Title: LOC100068317, Uncharacterized protein in Equus caballus

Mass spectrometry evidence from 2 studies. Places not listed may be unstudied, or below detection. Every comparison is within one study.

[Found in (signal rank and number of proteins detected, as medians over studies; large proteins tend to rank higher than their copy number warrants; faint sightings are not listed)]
  articular cartilage	rank 1300 of 3000 (1 study)
  deep digital flexor tendon	rank 2200 of 3900 (1 study)
  superficial digital flexor tendon	rank 2400 of 4600 (1 study)

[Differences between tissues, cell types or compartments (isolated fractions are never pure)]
  deep digital flexor tendon vs common digital extensor tendon — Equus caballus — 1.6x higher (n=19)